Title: IF rod domain-containing protein (G3NI19), Gasterosteus aculeatus

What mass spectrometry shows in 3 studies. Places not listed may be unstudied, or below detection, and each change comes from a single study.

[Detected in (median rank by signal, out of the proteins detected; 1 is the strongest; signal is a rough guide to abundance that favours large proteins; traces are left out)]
  liver | rank 3 of 710 (1 study)
  gill | rank 13 of 1200 (1 study)
  body cavity fluid (Gasterosteus aculeatus with Schistocephalus solidus) | rank 110 of 180 (1 study)